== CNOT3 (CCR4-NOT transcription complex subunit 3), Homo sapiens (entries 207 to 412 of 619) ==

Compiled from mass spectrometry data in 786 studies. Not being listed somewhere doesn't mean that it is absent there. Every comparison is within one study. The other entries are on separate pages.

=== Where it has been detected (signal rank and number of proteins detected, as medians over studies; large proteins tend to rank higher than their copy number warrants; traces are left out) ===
MRC-5 cells | no. 2200 of 4700 (2 studies, 1900 to 2400)
LPS141 cells | no. 2600 of 6600 (1 study)
HEK293T cells | no. 2400 of 5800 (35 studies, middle half 1800 to 2900)
THP-1 macrophages | no. 2400 of 5500 (6 studies, 1200 to 3400)
NCI-H1975 cells | no. 2900 of 7900 (1 study)
22Rv1 cells | no. 2300 of 5200 (7 studies, 1700 to 3300)
hTERT-BJ-5ta fibroblasts | no. 1600 of 2300 (1 study)
prostate cancer cells | no. 3000 of 8400 (2 studies, 2300 to 3600)
MOLM-13 cells | no. 2500 of 5800 (3 studies, 510 to 2900)
liver | no. 2300 of 5000 (6 studies, 850 to 4500)
mobilized peripheral blood CD34+ cells | no. 3000 of 8300 (1 study)
WM239A cells | no. 2700 of 7200 (1 study)
Hs 578T cells | no. 2400 of 5600 (2 studies, 1700 to 3200)
cortical organoids | no. 2400 of 5400 (2 studies, 2000 to 2800)
HEL92.1.7 cells | no. 2500 of 5800 (1 study)
H441 cells | no. 2900 of 7700 (2 studies, 2500 to 3300)
A375R cells | no. 2500 of 5600 (1 study)
BT-20 cells | no. 2500 of 6000 (2 studies, 2000 to 3100)
T47D cells | no. 2300 of 4800 (5 studies, 1200 to 2600)
retinal pigment epithelium | no. 2800 of 7100 (1 study)
cultured breast cell line | no. 2700 of 6900 (1 study)
SET-2 cells | no. 2500 of 5900 (1 study)
fibroblasts (Homo sapiens with Human betaherpesvirus 5) | no. 2700 of 6900 (1 study)
U2OS cells | no. 2700 of 6600 (13 studies, middle half 2400 to 3000)
293T cells (Homo sapiens with Severe acute respiratory syndrome coronavirus 2) | no. 2900 of 7600 (1 study)
HFFF2 cells | no. 2700 of 6700 (1 study)
KBM-7 cells | no. 2900 of 7500 (1 study)
colorectal adenoma | no. 2600 of 6300 (2 studies, 2300 to 3000)
HCT116 cells | no. 2600 of 6000 (25 studies, middle half 2100 to 2800)
SUM159PT cells | no. 2600 of 6000 (4 studies, 1700 to 3400)
pancreatic tumor | no. 3000 of 8200 (2 studies, 2900 to 3200)
cortical plate | no. 1700 of 2600 (1 study)
A549-ACE2 cells (Homo sapiens with Severe acute respiratory syndrome-related coronavirus) | no. 2500 of 5700 (1 study)
PC-3 cells | no. 2800 of 6900 (7 studies, 1700 to 3300)
iPSC-derived astrocytes | no. 2800 of 6900 (3 studies, 1000 to 3300)
293T cells | no. 2900 of 7600 (1 study)
TT cells | no. 3000 of 8100 (1 study)
synovial membrane | no. 2800 of 7000 (1 study)
NCI-H660 cells | no. 3300 of 9500 (1 study)
PSN1 cells | no. 3200 of 8900 (1 study)
Calu-3 cells | no. 2900 of 7400 (2 studies, 2000 to 3800)
cultured cancer cells | no. 3100 of 8300 (1 study)
ovarian clear cell carcinoma cells | no. 2600 of 6100 (1 study)
HPB-ALL cells | no. 1900 of 3200 (1 study)
MDA-MB-231 cells | no. 2600 of 5900 (17 studies, middle half 2100 to 2900)
iPSC-derived cortical neurons | no. 2500 of 5500 (2 studies, 2000 to 3000)
iPSC-derived retinal pigment epithelium | no. 2900 of 7600 (1 study)
ME-1 cells | no. 2600 of 5800 (1 study)
dermal fibroblasts | no. 2600 of 5700 (6 studies, 1500 to 3100)
lentoid bodies | no. 3200 of 8700 (1 study)
KG-1a cells | no. 2600 of 6000 (1 study)
EA.hy926 cells | no. 3000 of 7900 (2 studies, 2900 to 3100)
DLD-1 cells | no. 2800 of 6600 (5 studies, 2600 to 3100)
leukemic stem/progenitor cells | no. 3000 of 7800 (1 study)
RPTEC/TERT1 cells | no. 2200 of 4000 (1 study)
umbilical vein endothelial cells | no. 2600 of 5600 (2 studies, 2300 to 2800)
ALL-SIL cells | no. 2000 of 3300 (1 study)
metastatic pancreatic ductal adenocarcinoma tumor | no. 2900 of 7000 (1 study)
SH-SY5Y cells | no. 3000 of 7500 (11 studies, middle half 2300 to 3300)
EOL-1 cells | no. 2600 of 5900 (1 study)
ventricular zone | no. 1700 of 2600 (1 study)
MCF10A cells | no. 2900 of 7200 (5 studies, 2100 to 3800)
Huh7 cells (Homo sapiens with Severe acute respiratory syndrome coronavirus 2) | no. 2600 of 5900 (2 studies, 2300 to 3000)
OKF6/TERT1 cells | no. 2200 of 4100 (1 study)
ovarian tumor | no. 3000 of 7300 (3 studies, 600 to 3800)
COR-L24 cells | no. 3200 of 8500 (1 study)
RPMI-8226 cells | no. 2700 of 6200 (2 studies, 2400 to 3000)
A375 cells | no. 2700 of 6200 (9 studies, middle half 2200 to 2800)
articular chondrocytes | no. 3000 of 7200 (1 study)
IMR-90 cells | no. 3000 of 7500 (1 study)
iPSC-derived microglia | no. 2800 of 6700 (2 studies, 2400 to 3300)
RS4;11 cells | no. 2700 of 5800 (1 study)
BE(2)-C cells | no. 2600 of 5400 (2 studies, 2300 to 2900)
HD-MB03 cells | no. 2300 of 4300 (2 studies, 1800 to 2700)
UT-7 cells | no. 2700 of 5900 (1 study)
SW1990 cells | no. 2900 of 7000 (1 study)
ML-2 cells | no. 2700 of 5800 (1 study)
MIA PaCa-2 cells | no. 2900 of 6800 (5 studies, 1900 to 3500)
H1944 cells | no. 1800 of 2700 (1 study)
LM3 cells | no. 2500 of 5300 (1 study)
PLB-985 cells | no. 2700 of 5900 (1 study)
skin-derived mast cells | no. 2200 of 4100 (1 study)
blastocyst | no. 2700 of 5800 (1 study)
hESC-derived organoids | no. 3000 of 7200 (1 study)
HFF-1 cells | no. 2600 of 5400 (3 studies, 2300 to 2700)
NCI-H292 cells | no. 2700 of 6000 (1 study)
iPSC-derived podocytes | no. 2100 of 3400 (1 study)
MEG-01 cells | no. 3000 of 7300 (2 studies)
OCI-AML5 cells | no. 2700 of 5900 (1 study)
NB1 cells | no. 3200 of 8300 (2 studies, 2600 to 3800)
colorectal tumor | no. 3500 of 10000 (1 study)
KARPAS-45 cells | no. 2000 of 3400 (1 study)
H4 cells | no. 2500 of 5100 (1 study)
skin | no. 2600 of 5200 (3 studies, 930 to 2800)
A2780 cells | no. 3000 of 7300 (3 studies, 2500 to 3800)
brain organoids (Homo sapiens with Oropouche virus) | no. 2600 of 5200 (1 study)
P12-ICHIKAWA cells | no. 2100 of 3300 (1 study)
NT2-D1 cells | no. 2500 of 4800 (1 study)
SW480 and SW620 cells | no. 2200 of 3700 (1 study)
CD4+ T cells | no. 3100 of 7700 (2 studies, 3000 to 3200)
cervical squamous cell carcinoma cells | no. 2800 of 6300 (1 study)
hematopoietic stem cells | no. 2100 of 3500 (1 study)
HUVEC | no. 3100 of 7500 (4 studies, 2500 to 3700)
OCI-AML3 cells | no. 2400 of 4300 (3 studies, 2100 to 2500)
A549 cells (Homo sapiens with Human adenovirus C serotype 5) | no. 2700 of 5600 (1 study)
neural stem cell spheroids | no. 1800 of 2600 (1 study)
MKL-1 cells (Homo sapiens with Merkel cell polyomavirus) | no. 2200 of 3900 (1 study)
SIG-M5 cells | no. 2700 of 5800 (1 study)
iPSC-derived cardiomyocytes | no. 2900 of 6500 (3 studies, 2800 to 3600)
glioblastoma cells | no. 3000 of 7200 (3 studies, 2100 to 3400)
UM-UC-3 cells | no. 2600 of 5200 (1 study)
adrenal gland | no. 3000 of 6900 (2 studies, 2800 to 3200)
Mono-Mac-6 cells | no. 2800 of 6000 (1 study)
aortic smooth muscle cells | no. 2600 of 5300 (1 study)
Panc-1 cells | no. 2800 of 6200 (6 studies, 1300 to 3600)
prostate cancer organoids | no. 3000 of 7100 (1 study)
SK-N-SH cells (Homo sapiens with Severe acute respiratory syndrome coronavirus 2) | no. 2500 of 4600 (1 study)
Huh-7 Lunet cells | no. 1900 of 2700 (1 study)
SK-N-BE(2) cells | no. 2900 of 6600 (2 studies, 2000 to 3800)
H1975 cells | no. 2000 of 3000 (1 study)
urothelial cells | no. 3100 of 7500 (1 study)
OV81.2 cells | no. 3100 of 7200 (1 study)
Hep3B2.1-7 cells | no. 3000 of 6600 (1 study)
iPSC-derived neurons | no. 3000 of 6900 (5 studies, 2100 to 3900)
THP-1 cells (Homo sapiens with Semliki Forest virus) | no. 2600 of 4900 (1 study)
pluripotent stem cell-derived neurons | no. 2300 of 4100 (1 study)
naive T cells | no. 2700 of 5400 (1 study)
LNCaP cells | no. 2900 of 6400 (4 studies, 2400 to 3700)
LOUCY cells | no. 2200 of 3600 (1 study)
bladder cancer cell lines | no. 2600 of 4900 (1 study)
MM6 cells | no. 2800 of 5900 (1 study)
CD8+ T cells | no. 2000 of 2900 (1 study)
PL-21 cells | no. 2800 of 5700 (1 study)
skin organoid epidermis | no. 3100 of 7100 (1 study)
lung | no. 3200 of 7300 (4 studies, 2500 to 3700)
urothelial cells (Homo sapiens with BK polyomavirus) | no. 3200 of 7500 (1 study)
low-grade serous ovarian carcinoma cell lines | no. 2700 of 5500 (1 study)
HFF-1 cells (Homo sapiens with Human betaherpesvirus 5) | no. 2600 of 5100 (1 study)
HMC3 cells | no. 3300 of 8100 (2 studies, 2900 to 3700)
cerebral organoids | no. 3100 of 6800 (5 studies, 1800 to 3300)
CCRF-CEM cells | no. 2200 of 3600 (1 study)
hippocampus | no. 2700 of 5300 (1 study)
colon goblet cells | no. 3100 of 6800 (1 study)
lung adenocarcinoma cells | no. 3200 of 7100 (2 studies, 1400 to 4900)
monocyte-derived mature dendritic cells | no. 2300 of 3800 (1 study)
memory T cells | no. 2800 of 5500 (1 study)
endothelial colony forming cells | no. 3400 of 8300 (1 study)
HGEK-16 gingival keratinocytes | no. 2100 of 3100 (1 study)
HCT-15 cells | no. 2900 of 5900 (2 studies, 2400 to 3400)
MOLT-16 cells | no. 2200 of 3400 (1 study)
frontal lobe | no. 2000 of 3000 (1 study)
stem cell-derived islets | no. 2600 of 4700 (1 study)
SU.86.86 cells | no. 3400 of 7900 (1 study)
trophoblast stem cells | no. 2700 of 5200 (2 studies, 2300 to 3200)
HCC1937 cells | no. 2400 of 4100 (1 study)
HFFF-TERT fibroblasts (Homo sapiens with human cytomegalovirus) | no. 2900 of 5800 (1 study)
kidney tubules | no. 2700 of 5000 (1 study)
DKFZ-BT40 cells | no. 2900 of 5600 (1 study)
PeTa cells | no. 2300 of 3700 (1 study)
renal proximal tubular epithelial cells | no. 3300 of 7500 (1 study)
HPAF-II cells | no. 2700 of 4900 (1 study)
SiHa cells (Homo sapiens with Human papillomavirus type 16) | no. 2400 of 3900 (1 study)
KG-1 cells | no. 3000 of 6000 (1 study)
2-cell embryo | no. 3000 of 6100 (1 study)
MDA-MB-415 cells | no. 2400 of 4000 (1 study)
tumor pericytes | no. 2900 of 5600 (1 study)
EBC-1 cells | no. 3300 of 7100 (1 study)
H1299 cells | no. 3400 of 7500 (2 studies, 3300 to 3400)
transplanted colon organoids | no. 3200 of 6700 (1 study)
SeAx cells | no. 2300 of 3500 (1 study)
OMM2.5 cells | no. 2200 of 3400 (1 study)
NB4 cells | no. 3000 of 6000 (1 study)
T cells | no. 2400 of 3900 (4 studies, 2000 to 2800)
mammary epithelial and breast cancer cell lines | no. 2500 of 4300 (1 study)
MNT-1 cells | no. 3000 of 5800 (2 studies, 1700 to 4300)
C-28/I2 cells | no. 2400 of 3800 (1 study)
keratinocytes | no. 2600 of 4600 (2 studies, 2400 to 2900)
honeycomb cyst airway | no. 2300 of 3500 (1 study)
BT40 cells | no. 2700 of 4600 (1 study)
Ewing sarcoma xenograft tumors (Homo sapiens with Mus musculus) | no. 2900 of 5600 (1 study)
AC16 cells | no. 3200 of 6500 (2 studies, 2500 to 3800)
SD-1 cells | no. 3000 of 5700 (1 study)
HSB-2 cells | no. 2300 of 3300 (1 study)
kidney tubulointerstitium | no. 3200 of 6800 (1 study)
renal proximal tubular epithelial cells (Homo sapiens with BK polyomavirus) | no. 3400 of 7500 (1 study)
SNU-423 cells | no. 3200 of 6600 (1 study)
HGEK-16 gingival keratinocytes (Homo sapiens with Aggregatibacter aphrophilus) | no. 2300 of 3300 (1 study)
NCI-H2030 cells | no. 3100 of 6200 (1 study)
kidney organoids | no. 2500 of 3800 (2 studies, 2100 to 2800)
intestinal organoid monolayers (Homo sapiens with microbial community) | no. 3200 of 6300 (1 study)
brain | no. 3000 of 5500 (2 studies, 1500 to 4400)
A549 cells (Homo sapiens with Influenza B virus) | no. 2900 of 5300 (1 study)
diffuse intrinsic pontine glioma cells | no. 2500 of 3800 (1 study)
RPE1 cells | no. 2900 of 5100 (2 studies, 2700 to 3100)
CD8+ CAR-T cells | no. 3200 of 6400 (1 study)
imBMEP-A cells | no. 2400 of 3500 (1 study)
TEX cells | no. 3300 of 6800 (1 study)
lung tumor | no. 3300 of 6600 (3 studies, 3200 to 4500)
breast tumor | no. 2800 of 4900 (3 studies, 1500 to 3100)
EGI-1 cells | no. 3100 of 5800 (1 study)
myotubes | no. 2800 of 4800 (1 study)
colon | no. 2800 of 4600 (4 studies, 2000 to 4100)
astrocytes (Homo sapiens with Human immunodeficiency virus 1 with Severe acute respiratory syndrome coronavirus 2) | no. 3000 of 5600 (1 study)
Caco-2 cells (Homo sapiens with Severe acute respiratory syndrome coronavirus 2) | no. 3000 of 5200 (3 studies, 2200 to 3500)
enteroids | no. 3200 of 6300 (1 study)
SK-OV-3 cells | no. 2600 of 3900 (1 study)